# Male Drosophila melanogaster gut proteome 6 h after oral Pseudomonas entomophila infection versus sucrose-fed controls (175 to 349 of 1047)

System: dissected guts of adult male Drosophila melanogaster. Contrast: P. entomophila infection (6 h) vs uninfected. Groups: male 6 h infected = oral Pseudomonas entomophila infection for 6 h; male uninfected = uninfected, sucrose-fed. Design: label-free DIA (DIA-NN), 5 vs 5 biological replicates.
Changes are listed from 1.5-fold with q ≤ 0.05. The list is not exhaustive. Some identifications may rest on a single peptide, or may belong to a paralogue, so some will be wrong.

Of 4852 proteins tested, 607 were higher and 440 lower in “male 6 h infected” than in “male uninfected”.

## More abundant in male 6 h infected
gene	protein	organism	fold	replicates agreeing	q
Cs1	Probable citrate synthase, mitochondrial	Drosophila melanogaster	2.5-fold	5/5	6e-05
Hsp68/Hsc70-2/Hsc70-4/…	Heat shock protein 68	Drosophila melanogaster	2.5-fold	5/5	0.0001
Etf-QO	Electron transfer flavoprotein-ubiquinone oxidoreductase	Drosophila melanogaster	2.5-fold	5/5	0.0001
Dmel\CG16826	Uncharacterized protein, isoform A	Drosophila melanogaster	2.5-fold	5/5	0.001
Drice	Caspase drICE	Drosophila melanogaster	2.5-fold	5/5	0.009
Acsf2	Medium-chain acyl-CoA ligase ACSF2, mitochondrial	Drosophila melanogaster	2.5-fold	5/5	2e-05
Hex-A	Phosphotransferase	Drosophila melanogaster	2.5-fold	5/5	0.0003
Gs2	Glutamine synthetase 2 cytoplasmic	Drosophila melanogaster	2.4-fold	5/5	0.0002
anon-WO0118547.367	3-oxoacyl-[acyl-carrier-protein] synthase	Drosophila melanogaster	2.4-fold	5/5	0.001
Prosap	LD13733p	Drosophila melanogaster	2.4-fold	5/5	0.02
Dmel\CG3663	Isochorismatase domain-containing protein 1	Drosophila melanogaster	2.4-fold	5/5	4e-05
Dmel\CG7182	LD21269p	Drosophila melanogaster	2.4-fold	5/5	0.001
Dmel\CG11892	GH09761p	Drosophila melanogaster	2.4-fold	5/5	0.009
crp	Activator protein 4	Drosophila melanogaster	2.4-fold	5/5	0.03
Dmel\CG9259	IP12580p1	Drosophila melanogaster	2.4-fold	5/5	0.002
Ssadh	Succinate-semialdehyde dehydrogenase	Drosophila melanogaster	2.4-fold	5/5	6e-05
Men-b	Malic enzyme	Drosophila melanogaster	2.4-fold	5/5	0.0001
Dmel\CG6733	N-acyl-aliphatic-L-amino acid amidohydrolase	Drosophila melanogaster	2.4-fold	5/5	0.002
CG11005	LD44221p	Drosophila melanogaster	2.4-fold	5/5	2e-05
p38a	Mitogen-activated protein kinase p38a	Drosophila melanogaster	2.4-fold	5/5	0.01
Aldh7A1	Aldehyde dehydrogenase (NAD(+))	Drosophila melanogaster	2.3-fold	5/5	0.0001
Dmel\CG14971	FI19868p1	Drosophila melanogaster	2.3-fold	3/3	0.04
ND-30	NADH dehydrogenase [ubiquinone] iron-sulfur protein 3, mitochondrial	Drosophila melanogaster	2.3-fold	5/5	5e-05
Uba1	E1 ubiquitin-activating enzyme	Drosophila melanogaster	2.3-fold	5/5	2e-05
CG10727	Uncharacterized protein, isoform A	Drosophila melanogaster	2.3-fold	5/5	0.003
sxc	Protein O-GlcNAc transferase	Drosophila melanogaster	2.3-fold	5/5	0.02
mAcon1	Aconitate hydratase, mitochondrial	Drosophila melanogaster	2.3-fold	5/5	6e-05
Sply	Sphingosine-1-phosphate lyase	Drosophila melanogaster	2.3-fold	5/5	3e-05
Pfas	Phosphoribosylformylglycinamidine synthase	Drosophila melanogaster	2.3-fold	5/5	0.003
Ldh	L-lactate dehydrogenase	Drosophila melanogaster	2.3-fold	5/5	0.001
Glt	Glutactin	Drosophila melanogaster	2.3-fold	5/5	0.0001
gshA	Glutamate--cysteine ligase	Pseudomonas entomophila	2.3-fold	5/5	0.01
Cndp2	Carnosine dipeptidase 2, isoform A	Drosophila melanogaster	2.3-fold	5/5	6e-05
HDAC6	Histone deacetylase 6, isoform G	Drosophila melanogaster	2.3-fold	5/5	2e-05
Uba3	Nedd8-activating enzyme E1 catalytic subunit	Drosophila melanogaster	2.3-fold	5/5	0.002
Dmel\CG6830	RE03989p	Drosophila melanogaster	2.3-fold	5/5	5e-05
RtGEF	Rho-type guanine nucleotide exchange factor, isoform F	Drosophila melanogaster	2.3-fold	5/5	0.001
by	Blistery, isoform A	Drosophila melanogaster	2.3-fold	5/5	2e-05
CG11334	Methylthioribose-1-phosphate isomerase	Drosophila melanogaster	2.3-fold	5/5	0.0008
Dmel\CG8067	Arginine-hydroxylase NDUFAF5, mitochondrial	Drosophila melanogaster	2.3-fold	5/5	0.001
Dmel\CG6726	N-acyl-aliphatic-L-amino acid amidohydrolase	Drosophila melanogaster	2.2-fold	5/5	0.005
Cog7	Conserved oligomeric Golgi complex subunit 7	Drosophila melanogaster	2.2-fold	5/5	0.02
Mpi	Mannose-6-phosphate isomerase	Drosophila melanogaster	2.2-fold	5/5	0.0007
waw	Translation factor waclaw, mitochondrial	Drosophila melanogaster	2.2-fold	5/5	0.01
Dmel\CG7889	FI07229p	Drosophila melanogaster	2.2-fold	5/5	0.006
Vha55	V-type proton ATPase subunit B	Drosophila melanogaster	2.2-fold	5/5	3e-05
Adh	Alcohol dehydrogenase	Drosophila melanogaster	2.2-fold	5/5	0.003
Mccc2	Probable methylcrotonoyl-CoA carboxylase beta chain, mitochondrial	Drosophila melanogaster	2.2-fold	5/5	0.0002
FeCh	Ferrochelatase, mitochondrial	Drosophila melanogaster	2.2-fold	5/5	6e-05
Ugt35B1	UDP-glucuronosyltransferase	Drosophila melanogaster	2.2-fold	5/5	0.02
Arp3	Actin-related protein 3	Drosophila melanogaster	2.2-fold	5/5	4e-05
betaTub60D/betaTub85D/betaTub56D	Tubulin beta-3 chain	Drosophila melanogaster	2.2-fold	5/5	0.0002
Scsalpha1	Succinate--CoA ligase [ADP/GDP-forming] subunit alpha, mitochondrial	Drosophila melanogaster	2.2-fold	5/5	4e-05
mRpL28	Large ribosomal subunit protein bL28m	Drosophila melanogaster	2.2-fold	5/5	0.006
ATPsynbeta	ATP synthase subunit beta, mitochondrial	Drosophila melanogaster	2.2-fold	5/5	0.0001
ND-75	NADH-ubiquinone oxidoreductase 75 kDa subunit, mitochondrial	Drosophila melanogaster	2.2-fold	5/5	9e-06
Vha68-2	V-type proton ATPase catalytic subunit A isoform 2	Drosophila melanogaster	2.2-fold	5/5	5e-06
EndoG	Endonuclease	Drosophila melanogaster	2.2-fold	5/5	0.01
Hsc70-4	Heat shock 70 kDa protein cognate 4	Drosophila melanogaster	2.2-fold	5/5	0.0002

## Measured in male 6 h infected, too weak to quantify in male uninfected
gene	description	matched species	replicates detected
pgk	Phosphoglycerate kinase	Pseudomonas entomophila	5/5
rpsH	Small ribosomal subunit protein uS8	Pseudomonas entomophila	5/5
pyrG	CTP synthase	Pseudomonas entomophila	5/5
murA	UDP-N-acetylglucosamine 1-carboxyvinyltransferase	Pseudomonas entomophila	5/5
fadB	Fatty acid oxidation complex subunit alpha	Pseudomonas entomophila	5/5
glmM	Phosphoglucosamine mutase	Pseudomonas entomophila	5/5
ppnP	Pyrimidine/purine nucleoside phosphorylase	Pseudomonas entomophila	5/5
infC	Translation initiation factor IF-3	Pseudomonas entomophila	5/5
atpG	ATP synthase gamma chain	Pseudomonas entomophila	5/5
rpmF	Large ribosomal subunit protein bL32	Pseudomonas entomophila	5/5
frr	Ribosome-recycling factor	Pseudomonas entomophila	5/5
ilvD	Dihydroxy-acid dehydratase	Pseudomonas entomophila	5/5
hslU	ATP-dependent protease ATPase subunit HslU	Pseudomonas entomophila	5/5
rdgC	Recombination-associated protein RdgC	Pseudomonas entomophila	5/5
hisG	ATP phosphoribosyltransferase	Pseudomonas entomophila	5/5
nuoA	NADH-quinone oxidoreductase subunit A	Pseudomonas entomophila	4/5
glpK	Glycerol kinase	Pseudomonas entomophila	5/5
PSEEN0423	UPF0229 protein PSEEN0423	Pseudomonas entomophila	5/5
purC	Phosphoribosylaminoimidazole-succinocarboxamide synthase	Pseudomonas entomophila	5/5
rplI	Large ribosomal subunit protein bL9	Pseudomonas entomophila	5/5
leuS	Leucine--tRNA ligase	Pseudomonas entomophila	5/5
groES	Co-chaperonin GroES	Pseudomonas entomophila	5/5
rpmH	Large ribosomal subunit protein bL34	Pseudomonas entomophila	5/5
zipA	Cell division protein ZipA	Pseudomonas entomophila	5/5
pyrC	Dihydroorotase	Pseudomonas entomophila	5/5
nadK	NAD kinase	Pseudomonas entomophila	4/5
argS	Arginine--tRNA ligase	Pseudomonas entomophila	5/5
nadE	NH(3)-dependent NAD(+) synthetase	Pseudomonas entomophila	5/5
yidC	Membrane protein insertase YidC	Pseudomonas entomophila	5/5
opgG	Glucans biosynthesis protein G	Pseudomonas entomophila	5/5
gltX	Glutamate--tRNA ligase	Pseudomonas entomophila	5/5
hisZ	ATP phosphoribosyltransferase regulatory subunit	Pseudomonas entomophila	5/5
psd	Phosphatidylserine decarboxylase proenzyme	Pseudomonas entomophila	5/5
pgi	Glucose-6-phosphate isomerase	Pseudomonas entomophila	5/5
accA	Acetyl-coenzyme A carboxylase carboxyl transferase subunit alpha	Pseudomonas entomophila	5/5
recA	Protein RecA	Pseudomonas entomophila	5/5
obg	GTPase Obg	Pseudomonas entomophila	5/5
hisS	Histidine--tRNA ligase	Pseudomonas entomophila	5/5
atpF	ATP synthase subunit b	Pseudomonas entomophila	5/5
mnmG	tRNA uridine 5-carboxymethylaminomethyl modification enzyme MnmG	Pseudomonas entomophila	5/5
accD	Acetyl-coenzyme A carboxylase carboxyl transferase subunit beta	Pseudomonas entomophila	5/5
glmU	Bifunctional protein GlmU	Pseudomonas entomophila	5/5
hisC	Histidinol-phosphate aminotransferase	Pseudomonas entomophila	5/5
PSEEN1744	Putative 4-hydroxy-4-methyl-2-oxoglutarate aldolase	Pseudomonas entomophila	5/5
mscL	Large-conductance mechanosensitive channel	Pseudomonas entomophila	5/5
ddl	D-alanine--D-alanine ligase	Pseudomonas entomophila	4/5
argC	N-acetyl-gamma-glutamyl-phosphate reductase	Pseudomonas entomophila	4/5
rbfA	Ribosome-binding factor A	Pseudomonas entomophila	5/5
fbp	Fructose-1,6-bisphosphatase class 1	Pseudomonas entomophila	5/5
Atg13	Autophagy-related protein 13 homolog	Drosophila melanogaster	5/5
rpmC	Large ribosomal subunit protein uL29	Pseudomonas entomophila	5/5
lepA	Elongation factor 4	Pseudomonas entomophila	5/5
opgH	Glucans biosynthesis glucosyltransferase H	Pseudomonas entomophila	5/5
metG	Methionine--tRNA ligase	Pseudomonas entomophila	5/5
pyrD	Dihydroorotate dehydrogenase (quinone)	Pseudomonas entomophila	5/5
proA	Gamma-glutamyl phosphate reductase	Pseudomonas entomophila	5/5
gpmI	2,3-bisphosphoglycerate-independent phosphoglycerate mutase	Pseudomonas entomophila	5/5
cbpA	Curved DNA-binding protein	Pseudomonas entomophila	5/5

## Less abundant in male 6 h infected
gene	protein	fold	replicates agreeing	q
Dmel\CG17472	GEO08953p1	3.3-fold	5/5	0.009
CDase	Neutral ceramidase	3.3-fold	5/5	2e-05
Obp51a	Odorant binding protein c	3.3-fold	5/5	0.03
Fer2LCH	Ferritin	3.2-fold	5/5	7e-05
Dmel\CG16749	RE08710p	3.2-fold	5/5	4e-06
Dmel\CG13492	DUF753 domain-containing protein	3.2-fold	5/5	5e-06
lectin-29Ca	Lectin-29Ca	3.2-fold	3/3	0.05
etaTry	Trypsin eta	3.2-fold	5/5	6e-05
Dmel\CG10911	RE12410p	3.2-fold	5/5	2e-05
Jon25Bi	Jonah 25Bi	3.2-fold	5/5	0.0003
CT14230	DUF753 domain-containing protein	3.2-fold	5/5	4e-06
Dmel\CG8952	Peptidase S1 domain-containing protein	3.1-fold	2/2	0.03
Dmel\CG8560	GH20109p	3.1-fold	5/5	0.0002
Sfp78E	Seminal fluid protein 78E, isoform B	3.1-fold	3/3	0.02
Dmel\CG9394	Glycerophosphocholine phosphodiesterase	3.1-fold	3/3	0.0003
Dmel\CG9673	trypsin	3.1-fold	5/5	5e-06
Alp5	Alkaline phosphatase	3.1-fold	5/5	5e-05
Dmel\CG18585	Zinc carboxypeptidase A 1	3-fold	5/5	0.0001
p8	RH17958p	3-fold	5/5	0.0002
Vps37B	LD45836p	2.9-fold	5/5	0.002
Hsp70Ab/Hsp70Aa	Major heat shock 70 kDa protein Ab	2.9-fold	3/3	0.008
Dmel\CG18180	Peptidase S1 domain-containing protein	2.9-fold	5/5	0.002
Col4a1	Collagen alpha-1(IV) chain	2.8-fold	5/5	0.002
CT22687	FI17111p1	2.8-fold	5/5	9e-05
sphe	trypsin	2.8-fold	5/5	7e-05
Dmel\CG34026	GEO11136p1	2.8-fold	5/5	7e-05
CG5240	Peptidase S1 domain-containing protein	2.8-fold	5/5	0.0005
Dmel\CG4653	Peptidase S1 domain-containing protein	2.8-fold	5/5	5e-05
Alp10	Alkaline phosphatase	2.8-fold	5/5	0.005
Dmel\CG4377	GH06474p	2.8-fold	5/5	0.0001
Eglp2	Entomoglyceroporin 2, isoform C	2.7-fold	3/3	0.02
Mal-A2	Maltase A2	2.7-fold	5/5	0.0008
Dmel\CG6071	Aminopeptidase N	2.7-fold	2/2	0.04
Amy-p/Amy-d	Alpha-amylase A	2.7-fold	5/5	0.0003
CG32750	Vanin-like protein 3	2.7-fold	5/5	0.003
Dmel\CG18179	RE53819p	2.7-fold	4/4	0.03
Gp150	Gp150, isoform D	2.7-fold	5/5	1e-05
Dmel\CG15170	Uncharacterized protein, isoform A	2.7-fold	4/4	0.0004
Dmel\CG17097	AB hydrolase-1 domain-containing protein	2.7-fold	5/5	0.03
Cys	Cystatin-like protein	2.7-fold	5/5	0.03
vnd	Homeobox protein vnd	2.7-fold	5/5	7e-05
Jon25Bii	Jonah 25Bii, isoform A	2.7-fold	5/5	0.04
tobi	RE74917p	2.6-fold	5/5	3e-05
Dmel\CG15533	Sphingomyelin phosphodiesterase	2.6-fold	5/5	2e-05
MtnA	Metallothionein-1	2.6-fold	5/5	0.0009
CG5902	Uncharacterized protein CG5902	2.6-fold	2/2	0.04
Dmel\CG34176	Uncharacterized protein	2.6-fold	5/5	0.006
Diedel3	Diedel 3, isoform A	2.6-fold	5/5	0.0004
Dmel\CG33127	IP10114p	2.6-fold	5/5	0.0002
Dmel\CG7025	Peptidase_M14 domain-containing protein	2.5-fold	5/5	0.003
Rcd2	RE54525p	2.5-fold	4/4	0.002
Dmel\CG9896	RE45066p	2.5-fold	5/5	0.0003
EloA	Transcription elongation factor B polypeptide 3	2.5-fold	5/5	0.04
mil	AT14585p	2.5-fold	4/4	0.03
crq	Protein croquemort	2.5-fold	5/5	0.0001
CG6693	J domain-containing protein CG6693	2.5-fold	5/5	0.005
BP1015	DUF753 domain-containing protein	2.5-fold	5/5	5e-05
Alp9	Alkaline phosphatase	2.5-fold	5/5	0.0002